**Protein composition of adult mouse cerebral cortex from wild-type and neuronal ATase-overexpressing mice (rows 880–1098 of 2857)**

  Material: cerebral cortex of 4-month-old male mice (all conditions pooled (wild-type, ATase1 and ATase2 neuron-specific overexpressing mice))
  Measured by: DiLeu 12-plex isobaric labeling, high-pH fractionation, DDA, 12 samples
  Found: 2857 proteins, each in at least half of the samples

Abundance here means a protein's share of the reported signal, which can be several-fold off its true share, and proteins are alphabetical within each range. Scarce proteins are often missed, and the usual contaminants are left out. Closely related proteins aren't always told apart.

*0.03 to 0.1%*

| Gene | Name |
| --- | --- |
| Ablim2 | Actin-binding LIM protein 2 |
| Acin1 | Apoptotic chromatin condensation inducer in the nucleus |
| Adcy9 | Adenylate cyclase type 9 |
| Agk | Acylglycerol kinase, mitochondrial |
| Akr1a1 | Aldo-keto reductase family 1 member A1 |
| Ap3d1 | AP-3 complex subunit delta-1 |
| Arrb1 | Beta-arrestin-1 |
| C2cd2l | Phospholipid transfer protein C2CD2L |
| Cacna1b | Voltage-dependent N-type calcium channel subunit alpha-1B |
| Cap1 | Adenylyl cyclase-associated protein 1 |
| Cbr3 | Carbonyl reductase [NADPH] 3 |
| Clta | Clathrin light chain A |
| Cops6 | COP9 signalosome complex subunit 6 |
| Cpe | Carboxypeptidase E |
| Csnk2b | Casein kinase II subunit beta |
| Ctsb | Cathepsin B |
| Cul5 | Cullin-5 |
| Cyp46a1 | Cholesterol 24-hydroxylase |
| Ddb1 | DNA damage-binding protein 1 |
| Ddt | D-dopachrome decarboxylase |
| Ddx3y | ATP-dependent RNA helicase DDX3Y |
| Dmtn | Dematin |
| Dnaja2 | DnaJ homolog subfamily A member 2 |
| Dnajc11 | DnaJ homolog subfamily C member 11 |
| Dock3 | Dedicator of cytokinesis protein 3 |
| Eif3e | Eukaryotic translation initiation factor 3 subunit E |
| Eif3i | Eukaryotic translation initiation factor 3 subunit I |
| Elavl3 | ELAV-like protein 3 |
| Fsd1 | Fibronectin type III and SPRY domain-containing protein 1 |
| Gart | Trifunctional purine biosynthetic protein adenosine-3 |
| Gpm6b | Neuronal membrane glycoprotein M6-b |
| Gria3 | Glutamate receptor 3 |
| Gsk3b | Glycogen synthase kinase-3 beta |
| Hagh | Hydroxyacylglutathione hydrolase, mitochondrial |
| Hecw2 | E3 ubiquitin-protein ligase HECW2 |
| Hibch | 3-hydroxyisobutyryl-CoA hydrolase, mitochondrial |
| Kcnab2 | Voltage-gated potassium channel subunit beta-2 |
| Kiaa0513 | Uncharacterized protein KIAA0513 |
| Llgl1 | Lethal(2) giant larvae protein homolog 1 |
| Lrpap1 | Alpha-2-macroglobulin receptor-associated protein |
| Maob | Amine oxidase [flavin-containing] B |
| Map4 | Microtubule-associated protein 4 |
| Myo6 | Unconventional myosin-VI |
| Napg | Gamma-soluble NSF attachment protein |
| Ndufc2 | NADH dehydrogenase [ubiquinone] 1 subunit C2 |
| Ndufs8 | NADH dehydrogenase [ubiquinone] iron-sulfur protein 8, mitochondrial |
| Nit1 | Deaminated glutathione amidase |
| Ntrk3/Ntrk2 | NT-3 growth factor receptor |
| Ocrl | Inositol polyphosphate 5-phosphatase OCRL |
| Ola1 | Obg-like ATPase 1 |
| Pdia4 | Protein disulfide-isomerase A4 |
| Pdp1 | [Pyruvate dehydrogenase [acetyl-transferring]]-phosphatase 1, mitochondrial |
| Phb1 | Prohibitin 1 |
| Pip4k2a | Phosphatidylinositol 5-phosphate 4-kinase type-2 alpha |
| Plxnd1 | Plexin-D1 |
| Ppa2 | Inorganic pyrophosphatase 2, mitochondrial |
| Ppp2r5e | Serine/threonine-protein phosphatase 2A 56 kDa regulatory subunit epsilon isoform |
| Prkar2a | cAMP-dependent protein kinase type II-alpha regulatory subunit |
| Psmb1 | Proteasome subunit beta type-1 |
| Psmc2 | 26S proteasome regulatory subunit 7 |
| Psmd11 | 26S proteasome non-ATPase regulatory subunit 11 |
| Psmd6 | 26S proteasome non-ATPase regulatory subunit 6 |
| Ptgr3 | Prostaglandin reductase-3 |
| Rcn2 | Reticulocalbin-2 |
| Rell2 | RELT-like protein 2 |
| Septin6 | Septin-6 |
| Serbp1 | SERPINE1 mRNA-binding protein 1 |
| Slc25a11 | Mitochondrial 2-oxoglutarate/malate carrier protein |
| Srsf3 | Serine/arginine-rich splicing factor 3 |
| Syncrip | Heterogeneous nuclear ribonucleoprotein Q |
| Trim32 | E3 ubiquitin-protein ligase TRIM32 |
| Ubap2l | Ubiquitin-associated protein 2-like |
| Ubr4 | E3 ubiquitin-protein ligase UBR4 |
| Uqcrh | Cytochrome b-c1 complex subunit 6, mitochondrial |
| Usp7 | Ubiquitin carboxyl-terminal hydrolase 7 |
| Wdfy3 | WD repeat and FYVE domain-containing protein 3 |
| Wipf2 | WAS/WASL-interacting protein family member 2 |

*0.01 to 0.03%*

| Gene | Description |
| --- | --- |
| Abcb7 | Iron-sulfur clusters transporter ABCB7, mitochondrial |
| Acot11 | Acyl-coenzyme A thioesterase 11 |
| Actc1/Acta1/Acta2/… | Actin, alpha cardiac muscle 1 |
| Actr1a | Alpha-centractin |
| Adgrl3 | Adhesion G protein-coupled receptor L3 |
| Adprs | ADP-ribosylhydrolase ARH3 |
| Ak1 | Adenylate kinase isoenzyme 1 |
| Ak3 | GTP:AMP phosphotransferase AK3, mitochondrial |
| Aldh1a1 | Aldehyde dehydrogenase 1A1 |
| Aldh9a1 | 4-trimethylaminobutyraldehyde dehydrogenase |
| Ampd2 | AMP deaminase 2 |
| Aplp1 | Amyloid beta precursor like protein 1 |
| Arfip2 | Arfaptin-2 |
| Arpc3 | Actin-related protein 2/3 complex subunit 3 |
| Atad3a | ATPase family AAA domain-containing protein 3A |
| Atp5if1 | ATPase inhibitor, mitochondrial |
| Bola2 | BolA-like protein 2 |
| Btbd17 | BTB/POZ domain-containing protein 17 |
| Cacng8 | Voltage-dependent calcium channel gamma-8 subunit |
| Cadm2 | Cell adhesion molecule 2 |
| Calm3/Calm2/Calm1 | Calmodulin-3 |
| Calr | Calreticulin |
| Camk4 | Calcium/calmodulin-dependent protein kinase type IV |
| Cat | Catalase |
| Cdc37 | Hsp90 co-chaperone Cdc37 |
| Cdc42bpb | Serine/threonine-protein kinase MRCK beta |
| Chgb | Secretogranin-1 |
| Cmas | N-acylneuraminate cytidylyltransferase |
| Cnbp | CCHC-type zinc finger nucleic acid binding protein |
| Cnpy2 | Protein canopy homolog 2 |
| Cntn2 | Contactin-2 |
| Col4a1 | Collagen alpha-1(IV) chain |
| Cst3 | Cystatin-C |
| Cul2 | Cullin-2 |
| Cyrib | CYFIP-related Rac1 interactor B |
| Ddx17 | Probable ATP-dependent RNA helicase DDX17 |
| Dlst | Dihydrolipoyllysine-residue succinyltransferase component of 2-oxoglutarate dehydrogenase complex, mitochondrial |
| Efhd2 | EF-hand domain-containing protein D2 |
| Ehd1 | EH domain-containing protein 1 |
| Eif2s2 | Eukaryotic translation initiation factor 2 subunit 2 |
| Enah | Protein enabled homolog |
| Enpp6 | Glycerophosphocholine cholinephosphodiesterase ENPP6 |
| Ensa | Alpha-endosulfine |
| Ermn | Ermin |
| Erp44 | Endoplasmic reticulum resident protein 44 |
| Fam162a | Protein FAM162A |
| Farp1 | FERM, ARHGEF and pleckstrin domain-containing protein 1 |
| Fmr1 | Fragile X messenger ribonucleoprotein 1 |
| Fus | RNA-binding protein FUS |
| Gaa | Lysosomal alpha-glucosidase |
| Gapvd1 | GTPase-activating protein and VPS9 domain-containing protein 1 |
| Gas7 | Growth arrest-specific protein 7 |
| Gcn1 | Stalled ribosome sensor GCN1 |
| Golga3 | Golgin subfamily A member 3 |
| Gpc1 | Glypican-1 |
| Gprc5b | G-protein coupled receptor family C group 5 member B |
| Gpx4 | Phospholipid hydroperoxide glutathione peroxidase GPX4 |
| H1-0 | Histone H1.0 |
| Hccs | Holocytochrome c-type synthase |
| Hnrnpa1 | Heterogeneous nuclear ribonucleoprotein A1 |
| Hnrnpf | Heterogeneous nuclear ribonucleoprotein F |
| Hp1bp3 | Heterochromatin protein 1-binding protein 3 |
| Hsd17b4 | Peroxisomal multifunctional enzyme type 2 |
| Igsf21 | Immunoglobulin superfamily member 21 |
| Inpp1 | Inositol polyphosphate 1-phosphatase |
| Ipo9 | Importin-9 |
| Lrp1b | Low-density lipoprotein receptor-related protein 1B |
| Map1lc3a/Map1lc3b | Microtubule-associated protein 1 light chain 3 alpha |
| Mapre2 | Microtubule-associated protein RP/EB family member 2 |
| Mapre3 | Microtubule-associated protein RP/EB family member 3 |
| Mtmr9 | Myotubularin-related protein 9 |
| Myl6 | Myosin light polypeptide 6 |
| Myo1d | Unconventional myosin-Id |
| Nampt | Nicotinamide phosphoribosyltransferase |
| Nceh1 | Neutral cholesterol ester hydrolase 1 |
| Ndrg1 | Protein NDRG1 |
| Ndufb8 | NADH dehydrogenase [ubiquinone] 1 beta subcomplex subunit 8, mitochondrial |
| Ndufs4 | NADH dehydrogenase [ubiquinone] iron-sulfur protein 4, mitochondrial |
| Nf1 | Neurofibromin |
| Nif3l1 | NIF3-like protein 1 |
| Nlgn2 | Neuroligin-2 |
| Nmral1 | NmrA-like family domain-containing protein 1 |
| Nploc4 | Nuclear protein localization protein 4 homolog |
| Nrxn2 | Neurexin-2 |
| Oga | Protein O-GlcNAcase |
| Paics | Bifunctional phosphoribosylaminoimidazole carboxylase/phosphoribosylaminoimidazole succinocarboxamide synthetase |
| Pak1 | Serine/threonine-protein kinase PAK 1 |
| Pcsk1n | ProSAAS |
| Pcsk2 | Neuroendocrine convertase 2 |
| Pdlim5 | PDZ and LIM domain protein 5 |
| Pgp | Glycerol-3-phosphate phosphatase |
| Pgs1 | CDP-diacylglycerol--glycerol-3-phosphate 3-phosphatidyltransferase, mitochondrial |
| Phpt1 | 14 kDa phosphohistidine phosphatase |
| Picalm | Phosphatidylinositol-binding clathrin assembly protein |
| Pik3r1 | Phosphatidylinositol 3-kinase regulatory subunit alpha |
| Pkp4 | Plakophilin-4 |
| Prep | Prolyl endopeptidase |
| Prickle2 | Prickle-like protein 2 |
| Prkaca | cAMP-dependent protein kinase catalytic subunit alpha |
| Prxl2a | Peroxiredoxin-like 2A |
| Psd | PH and SEC7 domain-containing protein 1 |
| Psip1 | PC4 and SFRS1-interacting protein |
| Psmd12 | 26S proteasome non-ATPase regulatory subunit 12 |
| Psmd5 | 26S proteasome non-ATPase regulatory subunit 5 |
| Ptpn23 | Tyrosine-protein phosphatase non-receptor type 23 |
| Rack1 | Small ribosomal subunit protein RACK1 |
| Rhot1 | Mitochondrial Rho GTPase 1 |
| Rin1 | Ras and Rab interactor 1 |
| Rpl23 | Large ribosomal subunit protein uL14 |
| Rpl28 | Large ribosomal subunit protein eL28 |
| Rps10 | Small ribosomal subunit protein eS10 |
| Rps15a | Small ribosomal subunit protein uS8 |
| Rps20 | Small ribosomal subunit protein uS10 |
| Rps21 | Small ribosomal subunit protein eS21 |
| Rps25 | Small ribosomal subunit protein eS25 |
| RTRAF | RNA transcription, translation and transport factor protein |
| Scg2 | Secretogranin-2 |
| Sec23a | Protein transport protein Sec23A |
| Septin4 | Septin-4 |
| Setd7 | Histone-lysine N-methyltransferase SETD7 |
| Sez6l2 | Seizure 6-like protein 2 |
| Slc25a1 | Tricarboxylate transport protein, mitochondrial |
| Slc25a10 | Mitochondrial dicarboxylate carrier |
| Slc25a23 | Mitochondrial adenyl nucleotide antiporter SLC25A23 |
| Slc27a4 | Long-chain fatty acid transport protein 4 |
| Srsf5 | Serine/arginine-rich splicing factor 5 |
| Stip1 | Stress-induced-phosphoprotein 1 |
| Strn4 | Striatin-4 |
| Stub1 | E3 ubiquitin-protein ligase CHIP |
| Sugt1 | Protein SGT1 homolog |
| Tardbp | TAR DNA-binding protein 43 |
| Tmx3 | Protein disulfide-isomerase TMX3 |
| Tpm3 | Tropomyosin alpha-3 chain |
| Trim28 | Transcription intermediary factor 1-beta |
| Trim3 | Tripartite motif-containing protein 3 |
| Ttc7b | Tetratricopeptide repeat protein 7B |
| Twf2 | Twinfilin-2 |
| Vcpip1 | Deubiquitinating protein VCPIP1 |
| Vps26a | Vacuolar protein sorting-associated protein 26A |
| Wnk2 | Serine/threonine-protein kinase WNK2 |
| Zfr | Zinc finger RNA-binding protein |
| Znfx1 | NFX1-type zinc finger-containing protein 1 |